## Oryza sativa Uncharacterized protein (OsJ_10480)

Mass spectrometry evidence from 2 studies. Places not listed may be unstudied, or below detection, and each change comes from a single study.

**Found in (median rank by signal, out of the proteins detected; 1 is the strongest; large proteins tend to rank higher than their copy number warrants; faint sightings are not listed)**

- seed	rank 380 of 6000 (1 study)

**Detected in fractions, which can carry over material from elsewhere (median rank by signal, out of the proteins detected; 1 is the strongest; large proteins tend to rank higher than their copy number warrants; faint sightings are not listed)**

- mature grain, starch granules	rank 190 of 1200 (1 study)

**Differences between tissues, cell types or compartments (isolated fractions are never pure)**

- Oryza sativa | seed vs leaf | 59× higher (n=3)